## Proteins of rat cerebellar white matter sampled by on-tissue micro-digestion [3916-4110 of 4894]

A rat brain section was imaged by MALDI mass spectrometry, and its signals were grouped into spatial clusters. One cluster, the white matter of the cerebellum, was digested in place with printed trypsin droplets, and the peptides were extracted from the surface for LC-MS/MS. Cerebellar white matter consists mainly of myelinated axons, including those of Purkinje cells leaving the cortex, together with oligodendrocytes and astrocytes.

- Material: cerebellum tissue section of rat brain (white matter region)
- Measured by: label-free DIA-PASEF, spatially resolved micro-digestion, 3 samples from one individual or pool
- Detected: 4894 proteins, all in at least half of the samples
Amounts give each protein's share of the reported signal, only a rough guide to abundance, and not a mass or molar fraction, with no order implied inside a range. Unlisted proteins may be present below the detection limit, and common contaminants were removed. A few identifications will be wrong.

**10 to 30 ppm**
- Arap2
- Arhgef9
- Asb6
- Atrx
- Atxn3
- C1qb
- Ccdc28a
- Cdc26
- Cdk5rap3
- Cnot2
- Cobll1
- Ctps1
- Ctps2
- Dap3
- Dhx29
- Edc3
- Elmod1
- Engase
- Ephx1
- Erlin1
- Galnt17
- Gigyf2
- Kalrn
- Kbtbd2
- Kpna6
- Lama4
- Lsm4
- Mef2a
- Nt5c1a
- Nup54
- Nup58
- Palmd
- Pard3
- Parvb
- Pds5b
- Penk
- Plxna1
- Ppp1r13b
- Rcan2
- Ripor1
- Rnf114
- Rpl18
- Sel1l
- Serpinf2
- Sltm
- Spry3
- Srgap1
- Suox
- Synj2
- Tacc1
- Tdrp
- Tprn
- Trpc3
- Ttc5
- Ubl7
- Ythdf3

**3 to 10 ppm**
- Aatk
- Abl2
- Ablim3
- Acss3
- Agap2
- Aimp1
- Aldh1a2
- Aox3
- Atcay
- Atp6ap1
- Atrn
- B3gat3
- Bcas2
- Bub3
- Cacna1b
- Cacna1g
- Cacna2d3
- Cacnb3
- Cbarp
- Cdh6
- Chtopl1
- Cnot10
- Cnot7
- Coa6
- Dcun1d2
- Dhx36
- Elac2
- Elfn2
- Fam168a
- Fam171b
- Fam210a
- Fbxo3
- Fcsk
- Flnb
- Fmr1
- Fv1
- Gid8
- Glcci1
- Gna12
- Golga3
- Gprasp1
- Grm4
- Gstm6
- Hid1
- Ift81
- Iqsec2
- Itgav
- Itgb8
- Itpk1
- Itpkb
- Jam2
- Jcad
- Kcnj11
- Kif21b
- Lpar1
- Lrrc73
- Maip1
- Mapk8ip1
- Mdga2
- Mief1
- Mipep
- Mmaa
- Mrpl55
- Mrps7
- Nlrx1
- Nprl3
- Nr3c1
- Nsun2
- Nt5dc2
- Nucb2
- Nudt16l1
- Nup93
- Nup98
- Ophn1
- P4ha1
- Pabpn1
- Pald1
- Panx2
- Pbrm1
- Pcbp3
- Pdcd4
- Pdcl3
- Phlpp1
- Phyhd1
- Pi4kb
- Pisd
- Pja1
- Pla2g7
- Plekha5
- Ppp1r3f
- Ppp2r2c
- Prex2
- Ptgr1
- Ptk7
- Pxn
- Pym1
- R3hdm2
- Rad21
- Rasal2
- Rbbp7
- Reps1
- Rgn
- Rgs17
- Rictor
- Ripor2
- Rmc1
- Rmdn2
- Rnf141
- Rtf1
- Rundc3a
- Sdhd
- Shc3
- Sipa1l3
- Slc39a6
- Slc43a2
- Snx11
- Spcs3
- Steap2
- Strada
- Sun1
- Swap70
- Sympk
- Tdrd7
- Tmcc1
- Tmem9b
- Trim33
- Tspan9
- Tubgcp6
- Uap1
- Ube2j1
- Upf2
- Vamp5
- Wipf3
- Wrnip1
- Ythdf1
- Zc3h14
- Zfp385a
- Zfyve9
- Zzef1